== Topless-related protein 1 (TPR1) in Arabidopsis thaliana ==

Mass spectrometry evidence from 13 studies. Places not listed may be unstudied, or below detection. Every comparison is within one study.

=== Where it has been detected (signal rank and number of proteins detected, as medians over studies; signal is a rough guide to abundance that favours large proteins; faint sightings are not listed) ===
- seedling	#1700 of 6100 (5 studies, 1000 to 4400)
- root	#2100 of 6200 (2 studies, 1400 to 2800)
- seed	#2800 of 7800 (1 study)
- dry seed	#2000 of 2800 (1 study)

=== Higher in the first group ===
- Arabidopsis thaliana Col-0 plants; nitrogen starvation vs control with nitrogen: 1.8x (n=4)
- Arabidopsis thaliana plants; nitrogen starvation vs control with nitrogen, in atg5 knockout: 2x (n=4)
- Arabidopsis thaliana plants; nitrogen starvation vs control with nitrogen, in atg7 knockout: 2.2x (n=4)
- Arabidopsis thaliana plants; nitrogen starvation vs control with nitrogen, in atg8 nine-gene mutant: 2x (n=4)

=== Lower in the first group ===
- Arabidopsis thaliana Col-0 plants; carbon starvation vs control with carbon: 1.5x (n=4)
- Arabidopsis thaliana plants; carbon starvation vs control with carbon, in atg8 nine-gene mutant: 1.8x (n=4)

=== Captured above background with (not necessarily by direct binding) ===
- streptavidin pull-downs from biotin-treated 7-day-old Arabidopsis thaliana seedlings; GBPL3-TurboID-3HA pull-down vs wild-type control pull-down: quantified only in GBPL3 bait (n=2)
- click-enriched newly synthesized proteins from Arabidopsis thaliana seedlings; AHA-labelled click enrichment vs no-AHA control: 2x (n=4)
- GFP-trap pull-downs from nuclei of Arabidopsis thaliana shoot tissue; CHR4 pull-down vs YFP alone: 24x (n=3)